== NP_001093666.1 eukaryotic initiation factor 4A-I in Sus scrofa ==

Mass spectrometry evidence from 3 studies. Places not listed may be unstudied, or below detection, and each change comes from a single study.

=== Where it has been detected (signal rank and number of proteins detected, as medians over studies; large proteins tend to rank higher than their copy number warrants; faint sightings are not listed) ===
  muscle satellite cells; #100 of 2700 (1 study)
  skeletal muscle; #510 of 1800 (2 studies, 310 to 700)

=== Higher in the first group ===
  DMD exon 52 deletion vs wild type, younger than 1 week, in skeletal muscle of domestic pigs: 2.2-fold (n=4)